Saccharomyces cerevisiae TIP41, Type 2A phosphatase activator TIP41

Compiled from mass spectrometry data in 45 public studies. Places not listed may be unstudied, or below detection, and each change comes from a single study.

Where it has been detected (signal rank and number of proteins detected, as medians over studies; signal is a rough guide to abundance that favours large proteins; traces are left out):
cultured cells; #1900 of 3700 (40 studies, middle half 1600 to 2400)

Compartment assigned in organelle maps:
cytosol; yeast cells

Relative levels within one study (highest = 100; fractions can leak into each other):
fractions of cultured cells: 50 kDa filter retentate 100, 30 kDa filter retentate 59, 100 kDa filter retentate 44

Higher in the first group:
wild-type Saccharomyces cerevisiae cells grown in SCD medium; tunicamycin (4 h) vs untreated: 2.2x (n=4)
wild-type Saccharomyces cerevisiae cells grown in SCD medium; tunicamycin (4 h) vs untreated, in rpn4 deletion cells: 1.7x (n=4)
Saccharomyces cerevisiae chemostat cultures at dilution rate 0.2 per hour; nitrogen limitation (C/N 50) vs carbon limitation: 1.4x (n=2)
Saccharomyces cerevisiae cells grown in synthetic complete glucose medium; ups1Δ vs wild type: 1.7x (n=4)
Saccharomyces cerevisiae cells; Hsf1 depletion with Msn2/Msn4 deletion vs wild type, at 37 °C for 60 min: 2.5x (n=3)
Saccharomyces cerevisiae anchor-away strain cells; 42 °C for 30 min vs 25 °C, Hsf1-depleted Msn2/4-deleted cells: 2.7x (n=3)
Saccharomyces cerevisiae anchor-away strain cells; Hsf1 depletion with Msn2/Msn4 deletion vs control strain, at 42 °C for 30 min: 1.6x (n=3)

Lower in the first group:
Saccharomyces cerevisiae cells; 42 °C for 60 min vs 25 °C, Hsf1-depleted Msn2/4-deleted cells: 2.9x (n=3)

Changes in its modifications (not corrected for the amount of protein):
S79 phosphorylation (Q12199): Saccharomyces cerevisiae wild-type cells grown in synthetic dextrose complete medium; nitrogen starvation vs exponential growth, wild type: 1.8x lower (n=6)
S79 phosphorylation (Q12199): Saccharomyces cerevisiae BY4741 cells; starvation vs exponential growth: 4.9x lower (n=2)
T55 phosphorylation (Q12199): Saccharomyces cerevisiae cells grown in synthetic dextrose complete medium; rapamycin for 1 h vs untreated, in npr1 deletion cells: 1.5x lower (n=3)
T55 phosphorylation (Q12199): Saccharomyces cerevisiae wild-type cells grown in synthetic dextrose complete medium; nitrogen starvation vs exponential growth, wild type: 1.7x lower (n=6)